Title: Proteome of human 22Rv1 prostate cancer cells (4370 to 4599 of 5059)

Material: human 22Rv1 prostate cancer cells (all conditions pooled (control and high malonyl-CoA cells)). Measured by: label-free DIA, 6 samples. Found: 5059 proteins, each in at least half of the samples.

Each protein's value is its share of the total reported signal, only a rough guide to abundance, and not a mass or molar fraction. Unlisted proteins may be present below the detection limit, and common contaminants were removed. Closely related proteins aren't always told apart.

rank	symbol	name	abundance (ppm)	detected in
4370	XRCC4	DNA repair protein XRCC4	7.1	6/6
4371	KNL1	Outer kinetochore KNL1 complex subunit KNL1	7.1	6/6
4372	RFT1	Man(5)GlcNAc(2)-PP-dolichol translocation protein RFT1	7.1	6/6
4373	ALG9	Alpha-1,2-mannosyltransferase ALG9	7.1	6/6
4374	COA1	Cytochrome c oxidase assembly factor 1 homolog	7.1	6/6
4375	USP28	Ubiquitin carboxyl-terminal hydrolase 28	7.1	6/6
4376	FRA10AC1	Protein FRA10AC1	7	6/6
4377	FOXL2/FOXF1	Forkhead box protein L2	7	6/6
4378	PPM1F	Protein phosphatase 1F	7	6/6
4379	OSGEPL1	tRNA N6-adenosine threonylcarbamoyltransferase, mitochondrial	7	6/6
4380	IMPA2	Inositol monophosphatase 2	7	6/6
4381	INPP4B	Inositol polyphosphate 4-phosphatase type II	7	6/6
4382	MSL1	Male-specific lethal 1 homolog	7	6/6
4383	CENATAC	Centrosomal AT-AC splicing factor	7	6/6
4384	MTG1	Mitochondrial ribosome-associated GTPase 1	7	6/6
4385	METTL13	eEF1A lysine and N-terminal methyltransferase	7	6/6
4386	RIOX2	Ribosomal oxygenase 2	6.9	6/6
4387	MITF	Microphthalmia-associated transcription factor	6.9	6/6
4388	NAA35	N-alpha-acetyltransferase 35, NatC auxiliary subunit	6.9	6/6
4389	PSEN1	Presenilin-1	6.9	6/6
4390	SLC67A1	Solute carrier family 67 member A1	6.9	6/6
4391	HOOK3	Protein Hook homolog 3	6.9	6/6
4392	C18orf21	UPF0711 protein C18orf21	6.9	6/6
4393	REPS2	RalBP1-associated Eps domain-containing protein 2	6.9	6/6
4394	TNS4	Tensin-4	6.9	6/6
4395	ABHD17B	Alpha/beta hydrolase domain-containing protein 17B	6.9	6/6
4396	GPN3	GPN-loop GTPase 3	6.9	6/6
4397	RYBP	RING1 and YY1-binding protein	6.8	6/6
4398	AFAP1	Actin filament-associated protein 1	6.8	6/6
4399	RUSF1	RUS family member 1	6.8	6/6
4400	POLB	DNA polymerase beta	6.8	6/6
4401	ACAP2	Arf-GAP with coiled-coil, ANK repeat and PH domain-containing protein 2	6.8	6/6
4402	EPDR1	Mammalian ependymin-related protein 1	6.8	6/6
4403	BSDC1	BSD domain-containing protein 1	6.8	6/6
4404	ERF	ETS domain-containing transcription factor ERF	6.7	6/6
4405	C11orf68	UPF0696 protein C11orf68	6.7	6/6
4406	CIB1	Calcium and integrin-binding protein 1	6.7	6/6
4407	PEX12	Peroxisome assembly protein 12	6.7	6/6
4408	ANKH	Mineralization regulator ANKH	6.7	6/6
4409	STAU1	Double-stranded RNA-binding protein Staufen homolog 1	6.7	6/6
4410	BUD13	BUD13 homolog	6.7	6/6
4411	TARBP1	tRNA (guanosine(18)-2'-O)-methyltransferase TARBP1	6.7	6/6
4412	ZBTB11	Zinc finger and BTB domain-containing protein 11	6.7	6/6
4413	KDM2A	Lysine-specific demethylase 2A	6.7	6/6
4414	BICD2	Protein bicaudal D homolog 2	6.7	6/6
4415	NSMCE2	E3 SUMO-protein ligase NSE2	6.7	6/6
4416	SETD1A	Histone-lysine N-methyltransferase SETD1A	6.7	6/6
4417	TMEM41A	Transmembrane protein 41A	6.7	6/6
4418	ENPP1	Ectonucleotide pyrophosphatase/phosphodiesterase family member 1	6.7	6/6
4419	SLC7A2	Cationic amino acid transporter 2	6.6	6/6
4420	NDUFAF6	NADH dehydrogenase (ubiquinone) complex I, assembly factor 6	6.6	6/6
4421	GFPT2	Glutamine--fructose-6-phosphate aminotransferase [isomerizing] 2	6.6	6/6
4422	SLC2A3/SLC2A14	Solute carrier family 2, facilitated glucose transporter member 3	6.6	6/6
4423	GMIP	GEM-interacting protein	6.6	6/6
4424	PITPNM1	Membrane-associated phosphatidylinositol transfer protein 1	6.6	6/6
4425	TTC28	Tetratricopeptide repeat protein 28	6.6	6/6
4426	FYCO1	FYVE and coiled-coil domain-containing protein 1	6.6	6/6
4427	AAMP	Angio-associated migratory cell protein	6.6	6/6
4428	GSTT2B/GSTT2	Glutathione S-transferase theta-2B	6.6	6/6
4429	ING1	Inhibitor of growth protein 1	6.6	6/6
4430	SETDB1	Histone-lysine N-methyltransferase SETDB1	6.6	6/6
4431	LRIF1	Ligand-dependent nuclear receptor-interacting factor 1	6.6	6/6
4432	PRR12	Proline-rich protein 12	6.6	6/6
4433	C5orf22	UPF0489 protein C5orf22	6.6	6/6
4434	MTMR12	Myotubularin-related protein 12	6.6	6/6
4435	TRIM16	Tripartite motif-containing protein 16	6.6	6/6
4436	POLR1F	DNA-directed RNA polymerase I subunit RPA43	6.5	6/6
4437	MARCHF6	E3 ubiquitin-protein ligase MARCHF6	6.5	6/6
4438	DERPC	Decreased expression in renal and prostate cancer protein	6.5	6/6
4439	HPS5	BLOC-2 complex member HPS5	6.4	6/6
4440	TAF6	Transcription initiation factor TFIID subunit 6	6.4	6/6
4441	METTL9	Protein-L-histidine N-pros-methyltransferase	6.4	6/6
4442	ARHGEF12	Rho guanine nucleotide exchange factor 12	6.4	6/6
4443	LAMC3	Laminin subunit gamma-3	6.4	6/6
4444	CEP43	Centrosomal protein 43	6.4	6/6
4445	SLC4A1AP	Kanadaptin	6.4	6/6
4446	PALMD	Palmdelphin	6.4	6/6
4447	SLC12A6	Solute carrier family 12 member 6	6.4	6/6
4448	ECHDC1	Ethylmalonyl-CoA decarboxylase	6.4	6/6
4449	ITFG1	T-cell immunomodulatory protein	6.4	6/6
4450	MTFR1L	Mitochondrial fission regulator 1-like	6.4	6/6
4451	ZCCHC9	Zinc finger CCHC domain-containing protein 9	6.4	6/6
4452	ARMC6	Armadillo repeat-containing protein 6	6.4	6/6
4453	ZBTB7B	Zinc finger and BTB domain-containing protein 7B	6.4	6/6
4454	PSMG4	Proteasome assembly chaperone 4	6.4	6/6
4455	CENPK	Centromere protein K	6.4	6/6
4456	AACS	Acetoacetyl-CoA synthetase	6.4	6/6
4457	ATG4B	Cysteine protease ATG4B	6.4	6/6
4458	ZNF217	Zinc finger protein 217	6.3	6/6
4459	SRC	Proto-oncogene tyrosine-protein kinase Src	6.3	6/6
4460	ORC1	Origin recognition complex subunit 1	6.3	6/6
4461	YAF2	YY1-associated factor 2	6.3	6/6
4462	USP34	Ubiquitin carboxyl-terminal hydrolase 34	6.3	6/6
4463	TEPSIN	AP-4 complex accessory subunit Tepsin	6.2	5/6
4464	THADA	tRNA (32-2'-O)-methyltransferase regulator THADA	6.2	6/6
4465	KLF5	Krueppel-like factor 5	6.2	6/6
4466	TASOR2	Protein TASOR 2	6.2	6/6
4467	HPS6	BLOC-2 complex member HPS6	6.2	6/6
4468	DAPK3	Death-associated protein kinase 3	6.2	6/6
4469	COL12A1	Collagen alpha-1(XII) chain	6.2	6/6
4470	NAA40	N-alpha-acetyltransferase 40	6.2	6/6
4471	Q6ZSR9	Uncharacterized protein FLJ45252	6.2	6/6
4472	PHF8	Histone lysine demethylase PHF8	6.2	6/6
4473	FBXL8	F-box/LRR-repeat protein 8	6.2	6/6
4474	TNFAIP3	Tumor necrosis factor alpha-induced protein 3	6.2	6/6
4475	RAPGEF6	Rap guanine nucleotide exchange factor 6	6.2	6/6
4476	GRK2	Beta-adrenergic receptor kinase 1	6.1	6/6
4477	SPAST	Spastin	6.1	5/6
4478	ARMH3	Armadillo-like helical domain-containing protein 3	6.1	6/6
4479	ARHGAP12	Rho GTPase-activating protein 12	6.1	6/6
4480	PTS	6-pyruvoyl tetrahydrobiopterin synthase	6.1	6/6
4481	CCNB2	G2/mitotic-specific cyclin-B2	6.1	6/6
4482	HS1BP3	HCLS1-binding protein 3	6.1	6/6
4483	TEAD3	Transcriptional enhancer factor TEF-5	6.1	6/6
4484	WEE1	Wee1-like protein kinase	6.1	6/6
4485	CADM1	Cell adhesion molecule 1	6.1	6/6
4486	SGF29	SAGA-associated factor 29	6.1	6/6
4487	SMYD5	Protein-lysine N-trimethyltransferase SMYD5	6.1	6/6
4488	TPCN1	Two pore channel protein 1	6.1	6/6
4489	HSF1	Heat shock factor protein 1	6.1	6/6
4490	TAF5L	TAF5-like RNA polymerase II p300/CBP-associated factor-associated factor 65 kDa subunit 5L	6.1	5/6
4491	TP53BP2	Apoptosis-stimulating of p53 protein 2	6.1	6/6
4492	NEPRO	Nucleolus and neural progenitor protein	6	6/6
4493	KLF16	Krueppel-like factor 16	6	6/6
4494	PIGQ	Phosphatidylinositol N-acetylglucosaminyltransferase subunit Q	6	6/6
4495	PSMC3IP	Homologous-pairing protein 2 homolog	6	6/6
4496	SIN3B	Paired amphipathic helix protein Sin3b	6	6/6
4497	TMEM106B	Transmembrane protein 106B	6	6/6
4498	AKT2	RAC-beta serine/threonine-protein kinase	6	6/6
4499	MOCS2	Molybdopterin synthase catalytic subunit	6	5/6
4500	ABR	Active breakpoint cluster region-related protein	6	6/6
4501	WDR59	GATOR2 complex protein WDR59	6	6/6
4502	ARMC8	Armadillo repeat-containing protein 8	6	6/6
4503	KIN	DNA/RNA-binding protein KIN17	6	6/6
4504	NAP1L5	Nucleosome assembly protein 1-like 5	6	6/6
4505	NSMCE4A	Non-structural maintenance of chromosomes element 4 homolog A	5.9	6/6
4506	SCFD2	Sec1 family domain-containing protein 2	5.9	6/6
4507	DNAJC16	DnaJ homolog subfamily C member 16	5.9	6/6
4508	C2CD5	C2 domain-containing protein 5	5.9	6/6
4509	NCAPH2	Condensin-2 complex subunit H2	5.9	6/6
4510	CFAP36	Cilia- and flagella-associated protein 36	5.9	6/6
4511	LRRC42	Leucine-rich repeat-containing protein 42	5.9	6/6
4512	MAEA	E3 ubiquitin-protein transferase MAEA	5.9	6/6
4513	ASDURF	ASNSD1 upstream open reading frame protein	5.9	6/6
4514	ATP6V0A2	V-type proton ATPase 116 kDa subunit a 2	5.9	6/6
4515	ATXN3	Ataxin-3	5.9	6/6
4516	PCBD2	Pterin-4-alpha-carbinolamine dehydratase 2	5.9	6/6
4517	CAMSAP1	Calmodulin-regulated spectrin-associated protein 1	5.9	6/6
4518	INO80	Chromatin-remodeling ATPase INO80	5.8	6/6
4519	DENND10/DENND10P1	DENN domain-containing protein 10	5.8	6/6
4520	TMEM38B	Trimeric intracellular cation channel type B	5.8	6/6
4521	ERG28	Ergosterol biosynthetic protein 28 homolog	5.8	6/6
4522	SLC39A6	Zinc transporter ZIP6	5.8	6/6
4523	DPP8	Dipeptidyl peptidase 8	5.8	6/6
4524	ABL2	Tyrosine-protein kinase ABL2	5.7	6/6
4525	FRMD3	FERM domain-containing protein 3	5.7	6/6
4526	TADA3	Transcriptional adapter 3	5.7	6/6
4527	INTS11	Integrator complex subunit 11	5.7	6/6
4528	RECQL4	ATP-dependent DNA helicase Q4	5.7	6/6
4529	ACAD10	Acyl-CoA dehydrogenase family member 10	5.7	6/6
4530	KXD1	KxDL motif-containing protein 1	5.7	6/6
4531	PNPLA8	Calcium-independent phospholipase A2-gamma	5.7	6/6
4532	UNC93B1	Protein unc-93 homolog B1	5.7	6/6
4533	PIGN	GPI ethanolamine phosphate transferase 1	5.7	6/6
4534	FADS3	Fatty acid desaturase 3	5.7	6/6
4535	PDCL3	Phosducin-like protein 3	5.7	6/6
4536	MRPL21	Large ribosomal subunit protein bL21m	5.7	6/6
4537	AKAP12	A-kinase anchor protein 12	5.7	6/6
4538	APOBEC3B	DNA dC->dU-editing enzyme APOBEC-3B	5.7	6/6
4539	DNLZ	DNL-type zinc finger protein	5.6	6/6
4540	OXLD1	Oxidoreductase-like domain-containing protein 1	5.6	6/6
4541	WASF2	Actin-binding protein WASF2	5.6	6/6
4542	FAM83H	Protein FAM83H	5.6	6/6
4543	USP16	Ubiquitin carboxyl-terminal hydrolase 16	5.6	6/6
4544	CDH13	Cadherin-13	5.6	5/6
4545	TRMT11	tRNA (guanine(10)-N(2))-methyltransferase TRMT11	5.6	6/6
4546	DUSP23	Dual specificity protein phosphatase 23	5.6	6/6
4547	RABGGTB	Geranylgeranyl transferase type-2 subunit beta	5.5	6/6
4548	TGFB1	Transforming growth factor beta-1 proprotein	5.5	6/6
4549	BAK1	Bcl-2 homologous antagonist/killer	5.5	6/6
4550	AHDC1	Transcription factor Gibbin	5.5	6/6
4551	PBDC1	Protein PBDC1	5.5	6/6
4552	RABEP2	Rab GTPase-binding effector protein 2	5.5	6/6
4553	CRIM1	Cysteine-rich motor neuron 1 protein	5.5	6/6
4554	IGSF8	Immunoglobulin superfamily member 8	5.5	6/6
4555	GHITM	Growth hormone-inducible transmembrane protein	5.5	6/6
4556	QNG1	Queuosine 5'-phosphate N-glycosylase/hydrolase	5.5	6/6
4557	HOXA11	Homeobox protein Hox-A11	5.5	6/6
4558	POLR3F	DNA-directed RNA polymerase III subunit RPC6	5.5	6/6
4559	TNFRSF10B	Tumor necrosis factor receptor superfamily member 10B	5.5	6/6
4560	LRP8	Low-density lipoprotein receptor-related protein 8	5.5	6/6
4561	F11R	Junctional adhesion molecule A	5.4	6/6
4562	GPSM1	G-protein-signaling modulator 1	5.4	6/6
4563	SCPEP1	Retinoid-inducible serine carboxypeptidase	5.4	6/6
4564	METTL2A	tRNA N(3)-cytidine methyltransferase METTL2A	5.4	6/6
4565	GTF2H4	General transcription factor IIH subunit 4	5.4	6/6
4566	RWDD1	RWD domain-containing protein 1	5.4	6/6
4567	RNASET2	Ribonuclease T2	5.4	6/6
4568	CMIP	C-Maf-inducing protein	5.4	6/6
4569	UBAC2	Ubiquitin-associated domain-containing protein 2	5.4	6/6
4570	SH3PXD2B	SH3 and PX domain-containing protein 2B	5.4	6/6
4571	PKMYT1	Membrane-associated tyrosine- and threonine-specific cdc2-inhibitory kinase	5.4	6/6
4572	PCGF6	Polycomb group RING finger protein 6	5.4	6/6
4573	PSCA	Prostate stem cell antigen	5.3	6/6
4574	SLC25A29	Mitochondrial basic amino acids transporter	5.3	6/6
4575	ZFHX3	Zinc finger homeobox protein 3	5.3	6/6
4576	LRRC8D	Volume-regulated anion channel subunit LRRC8D	5.3	6/6
4577	NOA1	Nitric oxide-associated protein 1	5.3	6/6
4578	LY6K	Lymphocyte antigen 6K	5.3	6/6
4579	CCDC90B	Coiled-coil domain-containing protein 90B, mitochondrial	5.3	6/6
4580	MAP1A	Microtubule-associated protein 1A	5.3	6/6
4581	PTK2	Focal adhesion kinase 1	5.3	6/6
4582	ARSA	Arylsulfatase A	5.3	6/6
4583	MSTO1	Protein misato homolog 1	5.3	6/6
4584	TRAF7	E3 ubiquitin-protein ligase TRAF7	5.3	6/6
4585	ARK2N	Protein ARK2N	5.3	6/6
4586	CORO7	Coronin-7	5.2	6/6
4587	TNKS	Poly [ADP-ribose] polymerase tankyrase-1	5.2	6/6
4588	HIRA	Protein HIRA	5.2	6/6
4589	NPTX1	Neuronal pentraxin-1	5.2	6/6
4590	DYRK1A	Dual specificity tyrosine-phosphorylation-regulated kinase 1A	5.2	6/6
4591	ZNF24	Zinc finger protein 24	5.2	6/6
4592	ELF1	ETS-related transcription factor Elf-1	5.2	6/6
4593	PABIR2	PABIR family member 2	5.2	6/6
4594	ESS2	Splicing factor ESS-2 homolog	5.2	6/6
4595	GTF2H1	General transcription factor IIH subunit 1	5.2	6/6
4596	UNK	RING finger protein unkempt homolog	5.1	6/6
4597	CLK3	Dual specificity protein kinase CLK3	5.1	6/6
4598	ADO	2-aminoethanethiol dioxygenase	5.1	6/6
4599	RHOB	Rho-related GTP-binding protein RhoB	5.1	6/6